Sideroflexin (sfxn-2), Caenorhabditis elegans

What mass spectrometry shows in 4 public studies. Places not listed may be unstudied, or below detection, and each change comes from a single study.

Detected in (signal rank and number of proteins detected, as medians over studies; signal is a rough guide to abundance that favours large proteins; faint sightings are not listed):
- young adult: rank 2400 of 4900 (1 study)
- whole organism: rank 3200 of 5300 (1 study)
- whole animal: rank 3500 of 5500 (2 studies, 3000 to 4000)

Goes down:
- vhl-1(ok161) mutant vs wild type [young adult Caenorhabditis elegans worms]: 3.1-fold (n=3)